== tdk (Thymidine kinase), Escherichia coli ==

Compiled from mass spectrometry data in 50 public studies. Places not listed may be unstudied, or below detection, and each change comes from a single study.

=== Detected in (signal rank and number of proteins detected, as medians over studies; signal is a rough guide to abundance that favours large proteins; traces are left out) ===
cultured cells (Escherichia coli with Escherichia virus T7) [no. 880 of 2700 (1 study)]
cultured cells [no. 960 of 2000 (44 studies, middle half 860 to 1200)]
cultured cells (Escherichia coli with Eggerthella lenta) [no. 900 of 1300 (1 study)]
cultured cells (Escherichia coli with Escherichia phage hildybeyeler) [no. 1300 of 2400 (1 study)]
biofilm [no. 1400 of 2200 (2 studies, 1100 to 1700)]
biofilm (Proteus mirabilis with Escherichia coli) [no. 3100 of 5300 (1 study)]
biofilm (Proteus mirabilis with Escherichia coli with Enterococcus faecalis) [no. 3400 of 5700 (1 study)]

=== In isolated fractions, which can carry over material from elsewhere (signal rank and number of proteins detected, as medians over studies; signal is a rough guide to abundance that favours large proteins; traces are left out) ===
cultured cells, extracellular vesicles [no. 18 of 580 (1 study)]

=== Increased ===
engineered formatotrophic Escherichia coli K4 strains carrying the mevalonate pathway plasmid; evolved K4Me2 vs K4e parental strain, during mevalonate production: 2.7-fold (n=4)
engineered formatotrophic Escherichia coli K4 strains; K4M* strain vs K4e parental strain: 9.6-fold (n=3)
engineered formatotrophic Escherichia coli K4 strains; evolved K4Me1 vs K4e parental strain: 13-fold (n=3)
engineered formatotrophic Escherichia coli K4 strains; evolved K4Me2 vs K4e parental strain: 15-fold (n=3)

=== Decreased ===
Escherichia coli K-12 MG1655 cells grown in Gutnick minimal medium and nitrogen-starved for 24 h; sdsR deletion vs wild type: 1.6-fold (n=3)

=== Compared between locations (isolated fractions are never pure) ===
Escherichia coli cultured cells; outer membrane vesicles vs parent whole bacteria: 4.4-fold lower (n=3)